Title: TG 53:2

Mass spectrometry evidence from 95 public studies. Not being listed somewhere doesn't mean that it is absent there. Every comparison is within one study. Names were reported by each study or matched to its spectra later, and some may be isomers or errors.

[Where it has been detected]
- blood plasma (Homo sapiens)  16 studies
- blood serum (Homo sapiens)  8 studies
- liver (Mus musculus)  8 studies
- blood plasma (Mus musculus)  5 studies
- subcutaneous adipose tissue (Homo sapiens)  3 studies
- feces (Homo sapiens)  3 studies
- cecal contents (Mus musculus)  3 studies
- sciatic nerve (Mus musculus)  3 studies
- blood plasma (Rattus norvegicus)  3 studies
- visceral adipose tissue (Homo sapiens)  2 studies
- Huh-7 Lok cells (Homo sapiens)  2 studies
- liver (Homo sapiens)  2 studies
- heart (Mus musculus)  2 studies
- skeletal muscle (Mus musculus)  2 studies
- lung airways (Mus musculus)  2 studies
- liver (Rattus norvegicus)  2 studies
- feces (microbial community with Homo sapiens)  2 studies
- eggs (Aedes albopictus)  1 study
- bulb (Allium sativum)  1 study
- blood plasma (Bos taurus)  1 study
- follicular fluid (Bos taurus)  1 study
- duodenum (Canis lupus familiaris)  1 study
- ileum (Canis lupus familiaris)  1 study
- blood plasma (Canis lupus familiaris)  1 study
- head (Drosophila melanogaster)  1 study
- fruit (Fragaria x ananassa)  1 study
- MDA-MB-468 cells (Homo sapiens)  1 study
- adipocytes (Homo sapiens)  1 study
- dried blood spots (Homo sapiens)  1 study
- Huh7 cells (Homo sapiens)  1 study
- GSC 8-11 cells (Homo sapiens)  1 study
- pancreatic cyst fluid (Homo sapiens)  1 study
- skeletal muscle (Homo sapiens)  1 study
- muscle (Homo sapiens)  1 study
- K562 cells (Homo sapiens)  1 study
- tongue (Homo sapiens)  1 study
- CD4+ T cells (Homo sapiens)  1 study
- breast milk (Homo sapiens)  1 study
- prostate (Homo sapiens)  1 study
- 22Rv1 cells (Homo sapiens)  1 study
- HCT116 cells (Homo sapiens)  1 study
- intestinal lumen (Homo sapiens)  1 study
- stool (Homo sapiens)  1 study
- thyroid (Homo sapiens)  1 study
- frontal cortex (Homo sapiens)  1 study
- Hep3B cells (Homo sapiens)  1 study
- juvenile whole animal (Metacarcinus magister)  1 study
- distal small intestine (Mus musculus)  1 study
- dorsal root ganglion (Mus musculus)  1 study
- macrophages (Mus musculus)  1 study
- epididymal adipose tissue (Mus musculus)  1 study
- cecum (Mus musculus)  1 study
- cecum (Mus musculus with Bacteroides thetaiotaomicron)  1 study
- kidney (Mus musculus)  1 study
- inguinal adipose tissue (Mus musculus)  1 study
- perigonadal adipose tissue (Mus musculus)  1 study
- heart ventricle (Mus musculus)  1 study
- MC38 tumor (Mus musculus)  1 study
- visceral adipose tissue (Mus musculus)  1 study
- cerebral cortex (Mus musculus)  1 study
- feces (Mus musculus)  1 study
- CD4+ T cells (Mus musculus)  1 study
- portal vein plasma (Mus musculus)  1 study
- supraspinatus muscle (Rattus norvegicus)  1 study
- colon (Rattus norvegicus)  1 study
- intestinal neoplasm (Rattus norvegicus)  1 study
- blood serum (Rattus norvegicus)  1 study
- gastrocnemius muscle (Rattus norvegicus)  1 study
- heart (Rattus norvegicus)  1 study
- kidney (Rattus norvegicus)  1 study
- lung (Rattus norvegicus)  1 study
- fruit (Solanum lycopersicum)  1 study

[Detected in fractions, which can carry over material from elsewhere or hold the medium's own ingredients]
- culture medium (Homo sapiens)  1 study
- blood plasma, HDL (Homo sapiens)  1 study
- skeletal muscle, mitochondria (Homo sapiens)  1 study
- frontal cortex, extracellular vesicles (Homo sapiens)  1 study
- blood plasma, lipoprotein fractions (Mus musculus)  1 study
- kidney cortex, mitochondria (Rattus norvegicus)  1 study

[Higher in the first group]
- after meal vs before meal, control low-fat diet — blood plasma of rats fed a low-fat control diet — 1.9× (n=10)
- after meal vs before meal, high-fat diet — blood plasma of rats fed a high-fat diet — 2.4× (n=10)
- high-fat diet vs low-fat control diet, before meal — blood plasma of rats fed a high-fat diet vs blood plasma of rats fed a low-fat control diet — 1.9× (n=10)
- high-fat diet vs low-fat control diet, after meal — blood plasma of rats fed a high-fat diet vs blood plasma of rats fed a low-fat control diet — 2.2× (n=10)
- streptozotocin-induced diabetes (16 weeks) vs non-diabetic vehicle — blood plasma of adult male FVB/NJ mice — 5.1× (n=6)
- diabetes vs non-diabetic controls — serum from older men — 2.3× (n=5)
- high-fat diet vs control diet, at 16 weeks — dorsal root ganglia of male C57BL/6 mice — 4.9× (n=10)
- high-fat diet vs control diet, at 24 weeks — dorsal root ganglia of male C57BL/6 mice — 5.4× (n=10)
- diabetes vs non-diabetic controls — dried blood spots from older men — 3.2× (n=5)
- outer layer of 3D spheroid vs 2D monolayer — human HCT 116 colon carcinoma cells — 3.4× (n=4)
- infarct region 3 h after ischemia/reperfusion vs sham control — left ventricle heart tissue of mice — 7.5× (n=6)
- border region 3 h after ischemia/reperfusion vs sham control — left ventricle heart tissue of mice — 4.9× (n=6)
- 1000 nM methotrexate (24 h) vs vehicle — human K562 cells — 4.5× (n=10)
- PFOA vs vehicle — liver of female humanized PPARa mice — 3.1× (n=6)
- PFOA vs vehicle — liver of male humanized PPARa mice — 7.7× (n=5)
- high-fat diet for offspring vs control diet, mothers on control diet — liver of adult male C57BL/6 mice — 4.3× (n=5)
- maternal high-fat diet vs maternal control diet, offspring on control diet — liver of adult male C57BL/6 mice — 4.6× (n=5)
- high-fat diet for mother and offspring vs control diet for both — liver of adult male C57BL/6 mice — 15× (n=4)
- high-fat diet for mother and offspring vs control diet for both, in macrophage Hif1a knockout — liver of adult male C57BL/6 mice — 6.5× (n=5)
- prostate cancer vs adjacent benign tissue — prostate tissue from prostate cancer patients — 1.5× (n=48)
- 60 days after rotator cuff tear vs before tear — left supraspinatus muscle of rats — 4.5× (n=5)
- high fat diet vs control diet — visceral adipose tissue of C57BL/6 mice bearing MC38 tumors — 2.3× (n=5)

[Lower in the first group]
- high-fat diet vs control diet, at 16 weeks — blood plasma of male C57BL/6 mice — 2.1× (n=10)
- high-fat diet vs control diet, at 24 weeks — blood plasma of male C57BL/6 mice — 1.7× (n=8)
- vegan diet vs omnivore diet, day 5 — blood plasma of healthy adult volunteers — 1.6× (n=9)
- alkylglycerol diet vs standard chow, in dilated cardiomyopathy — blood plasma of 26-week-old male mice — 1.7× (n=8)
- high-fat diet (placebo water) vs chow diet — cecal contents of C57BL/6J mice — 7× (n=3)
- diet reversal to 10% fat vs continued high-fat diet, at 24 weeks — dorsal root ganglia of male C57BL/6 mice — 3.3× (n=10)
- diet reversal to 10% fat vs continued high-fat diet, both with streptozotocin, at 24 weeks — dorsal root ganglia of male C57BL/6 mice — 2× (n=10)
- age 24 months vs birth — feces of infants and young children — 7.3× (n=40)
- alkylglycerol diet vs standard chow, in dilated cardiomyopathy — ventricles of 26-week-old female mice — 2.4× (n=7)
- alkylglycerol diet vs standard chow, in non-transgenic mice — ventricles of 26-week-old female mice — 2.2× (n=11)
- alkylglycerol diet vs standard chow, in dilated cardiomyopathy — ventricles of 26-week-old male mice — 1.9× (n=8)
- alkylglycerol diet vs standard chow, in non-transgenic mice — ventricles of 26-week-old male mice — 1.5× (n=7)
- macrophage Hif1a knockout vs wild type, maternal high-fat diet and control diet for offspring — liver of adult male C57BL/6 mice — 3.6× (n=5)